## Cricetulus griseus I79_002054, Alpha-mannosidase

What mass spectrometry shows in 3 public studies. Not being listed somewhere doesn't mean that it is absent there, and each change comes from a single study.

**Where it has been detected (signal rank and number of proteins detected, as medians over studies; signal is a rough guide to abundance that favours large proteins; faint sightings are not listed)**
CHO-K1 cells [#2600 of 5000 (2 studies, 2200 to 3100)]
CHO-K1GS cells [#3300 of 4700 (1 study)]

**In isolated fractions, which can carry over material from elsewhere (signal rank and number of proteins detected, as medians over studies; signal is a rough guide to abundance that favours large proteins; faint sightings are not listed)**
CHO cells, subcellular fractions pooled [#970 of 4600 (1 study)]